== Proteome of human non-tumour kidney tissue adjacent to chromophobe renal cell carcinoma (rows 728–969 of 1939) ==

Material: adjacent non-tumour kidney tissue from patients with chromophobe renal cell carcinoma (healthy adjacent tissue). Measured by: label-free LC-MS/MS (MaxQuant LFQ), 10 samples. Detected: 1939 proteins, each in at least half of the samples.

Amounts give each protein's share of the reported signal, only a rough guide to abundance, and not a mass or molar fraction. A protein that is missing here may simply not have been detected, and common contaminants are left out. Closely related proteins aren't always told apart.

gene	protein_id	share (ppm)	found_in
OAT	P04181	120	8/10
HDHD3	Q9BSH5	110	9/10
DGLUCY	Q7Z3D6	110	9/10
RNASET2	O00584	110	10/10
ENTPD5	O75356	110	8/10
HSD17B8	Q92506	110	10/10
GALK1	P51570	110	10/10
PSMB1	P20618	110	10/10
EPS8L2	Q9H6S3	110	10/10
AKR1B1	P15121	110	10/10
GSS	P48637	110	10/10
PSMA3	P25788	110	10/10
DDAH2	O95865	110	10/10
SNX2	O60749	110	10/10
ITIH2	P19823	110	9/10
PIPOX	Q9P0Z9	110	8/10
ACTR2	P61160	110	10/10
COL4A1	P02462	110	10/10
BCL2L13	Q9BXK5	110	9/10
NDUFS6	O75380	110	10/10
CAPNS1	P04632	110	10/10
H2AZ2/H2AZ1	Q71UI9	110	10/10
SCRN2	Q96FV2	110	9/10
AGT	P01019	110	10/10
RDX	P35241	110	10/10
OTUB1	Q96FW1	110	10/10
SNX5	Q9Y5X3	110	10/10
CTSZ	Q9UBR2	110	9/10
SH3BGRL	O75368	110	10/10
COX7A2L	O14548	110	10/10
RPL6	Q02878	110	10/10
PSMA2	P25787	110	10/10
SUB1	P53999	110	10/10
ILF3	Q12906	110	10/10
PCMT1	P22061	110	10/10
HYOU1	Q9Y4L1	110	10/10
DCTN2	Q13561	110	10/10
GLYATL1	Q969I3	110	8/10
SAMM50	Q9Y512	110	10/10
KHSRP	Q92945	110	10/10
USP5	P45974	110	10/10
THBS1	P07996	110	10/10
COX6B1	P14854	110	10/10
SLC6A19	Q695T7	100	8/10
DDX39B	Q13838	100	10/10
SLC22A8	Q8TCC7	100	8/10
NDUFA13	Q9P0J0	100	10/10
PNPO	Q9NVS9	100	10/10
SRSF1	Q07955	100	10/10
TRIM28	Q13263	100	10/10
NDUFA2	O43678	100	9/10
AARS1	P49588	100	10/10
RPL12	P30050	100	10/10
AUH	Q13825	100	9/10
DYNLL2	Q96FJ2	100	10/10
CAPZA1	P52907	100	10/10
IGKV2-28/IGKV2D-28	A0A075B6P5	100	9/10
VPS29	Q9UBQ0	100	8/10
SLC5A2	P31639	100	8/10
HNRNPR	O43390	100	10/10
ATP5MJ	P56378	100	8/10
PPP1CA	P62136	100	10/10
FUS	P35637	100	10/10
PAFAH1B3	Q15102	100	10/10
EIF4A1	P60842	100	10/10
LAMP2	P13473	100	10/10
H1-0	P07305	99	8/10
RAD23B	P54727	99	10/10
SFPQ	P23246	99	10/10
COQ9	O75208	99	10/10
ITGA1	P56199	99	10/10
ATP6V1C1	P21283	99	9/10
ASPA	P45381	98	10/10
AOX1	Q06278	98	8/10
GNB1	P62873	98	10/10
ARHGAP1	Q07960	98	10/10
CAPN1	P07384	98	10/10
GPX1	P07203	97	10/10
NES	P48681	97	10/10
AP2A2	O94973	97	10/10
TGM2	P21980	96	10/10
RPS2	P15880	96	10/10
HPRT1	P00492	96	10/10
NUTF2	P61970	96	10/10
DAO	P14920	96	8/10
UFM1	P61960	95	10/10
OCIAD2	Q56VL3	95	9/10
CAST	P20810	95	10/10
TPD52	P55327	94	10/10
SERPINB1	P30740	94	10/10
COL1A1	P02452	94	10/10
SMIM24	O75264	94	8/10
SSBP1	Q04837	94	10/10
VAPA	Q9P0L0	94	10/10
BSG	P35613	93	10/10
RAN	P62826	93	10/10
SYPL1	C9JYN0	93	10/10
ATIC	P31939	92	10/10
EMILIN1	Q9Y6C2	92	10/10
HLA-B	P01889	92	9/10
GNPDA1	P46926	92	9/10
CCT4	P50991	92	10/10
NAXE	Q8NCW5	92	10/10
AMN	Q9BXJ7	91	8/10
MYO1C	O00159	91	10/10
HAAO	P46952	91	10/10
NID2	Q14112	91	10/10
PICALM	Q13492	91	10/10
GNS	P15586	91	10/10
ATP6V0D1	P61421	90	9/10
PTGES2	Q9H7Z7	90	10/10
NDUFB4	O95168	90	9/10
GET3	O43681	90	10/10
TXNL1	O43396	90	10/10
TINAGL1	Q9GZM7	89	10/10
F2	P00734	89	9/10
FBLN1	P23142	89	10/10
CIRBP	Q14011	89	10/10
RPL4	P36578	89	10/10
RPS19	P39019	88	10/10
FARP1	Q9Y4F1	88	10/10
HEXA	P06865	88	10/10
SMS	P52788	87	10/10
DDX1	Q92499	87	10/10
IGKV3-20	P01619	87	9/10
PFKM	P08237	86	10/10
ERH	P84090	86	9/10
KPNB1	Q14974	86	10/10
GAMT	Q14353	86	8/10
NAPRT	Q6XQN6	86	10/10
ATP6V0A1	Q93050	85	8/10
ATOX1	O00244	85	9/10
MTPN	P58546	84	10/10
FKBP4	Q02790	84	10/10
TMOD3	Q9NYL9	84	10/10
ATP6V1F	Q16864	84	9/10
ACOX2	Q99424	84	8/10
LMAN1	P49257	84	10/10
OPA1	O60313	84	9/10
ERP44	Q9BS26	83	10/10
NDUFB11	Q9NX14	83	9/10
GDI1	P31150	82	10/10
RPL3	P39023	82	10/10
NDUFV3	P56181	82	9/10
HSP90AB2P	Q58FF8	82	10/10
NDUFA5	Q16718	81	10/10
COX17	Q14061	81	8/10
TCP1	P17987	81	10/10
TPD52L2	O43399	81	10/10
DPYSL3	Q14195	81	10/10
PTGR2	Q8N8N7	81	10/10
WARS1	P23381	80	10/10
PFN2	C9J0J7	80	10/10
MT-CO3	P00414	80	10/10
NDUFA7	O95182	80	9/10
GBE1	Q04446	79	10/10
LYPLA1	O75608	79	10/10
FUBP1	Q96AE4	79	10/10
PALLD	Q8WX93	79	10/10
VWA8	A3KMH1	79	9/10
NDUFA3	O95167	79	9/10
COPB1	P53618	78	10/10
NARS1	O43776	78	10/10
SYNCRIP	O60506	78	10/10
BIN1	O00499	78	9/10
RPS17	P08708	78	10/10
COMT	P21964	77	10/10
CTSA	P10619	77	10/10
SLC25A1	P53007	77	9/10
RPS3A	P61247	77	10/10
RAB10	P61026	77	10/10
ZYX	Q15942	77	9/10
TIMM13	Q9Y5L4	77	9/10
RPS20	P60866	77	10/10
USO1	O60763	77	10/10
CAVIN1	Q6NZI2	77	9/10
AP2B1	P63010	76	10/10
CRYAA	P02489	76	8/10
FARSB	Q9NSD9	76	10/10
TXNDC5	Q8NBS9	75	10/10
MT-CO1	P00395	75	10/10
NONO	Q15233	75	10/10
RPS7	P62081	75	7/10
HAO2	Q9NYQ3	75	8/10
KMO	O15229	75	8/10
ARHGDIB	P52566	75	10/10
RPS4X/RPS4Y1	P62701	74	10/10
COBLL1	Q53SF7	74	10/10
NDUFB3	O43676	74	9/10
LAMA5	O15230	74	10/10
OCIAD1	Q9NX40	74	10/10
BCAM	P50895	74	10/10
ATP6V1D	Q9Y5K8	74	9/10
LAMB2	P55268	74	10/10
RPL23	P62829	73	10/10
DNM2	P50570	73	10/10
STOM	P27105	73	9/10
ACTR1A	P61163	73	10/10
CTSL	P07711	73	8/10
RGN	Q15493	73	9/10
GAA	P10253	73	10/10
NPL	Q9BXD5	72	8/10
PTGDS	P41222	72	8/10
RUVBL2	Q9Y230	72	10/10
TPMT	P51580	72	10/10
GPX4	P36969	72	10/10
NDUFB8	O95169	72	9/10
CLTRN	Q9HBJ8	71	8/10
SLC25A24	Q6NUK1	71	10/10
ISOC2	Q96AB3	71	6/10
S100A8	P05109	71	10/10
SEPTIN9	Q9UHD8	71	10/10
RPL11	P62913	70	10/10
RPS18	P62269	70	10/10
GFM1	Q96RP9	70	9/10
CLINT1	Q14677	70	10/10
ACAD11	Q709F0	70	7/10
RPL7	P18124	70	10/10
CDH2	P19022	70	8/10
SYCE2	Q6PIF2	69	8/10
LAMB1	P07942	69	10/10
PGRMC2	O15173	69	10/10
LACTB2	Q53H82	69	8/10
C5	P01031	69	10/10
IGHG4	P01861	69	8/10
DPP7	Q9UHL4	69	9/10
PVALB	P20472	69	10/10
ACP1	P24666	68	10/10
PMPCA	Q10713	68	9/10
ILF2	Q12905	68	10/10
BDH1	Q02338	68	9/10
FAM162A	Q96A26	68	10/10
ANXA3	P12429	67	10/10
ARPC5	O15511	67	10/10
APOO	Q9BUR5	67	9/10
GNG12	Q9UBI6	67	9/10
TPP1	O14773	67	10/10
NDUFA12	Q9UI09	67	9/10
NUCB1	Q02818	67	10/10
OLA1	Q9NTK5	67	10/10
ACLY	P53396	66	10/10
CA12	O43570	66	10/10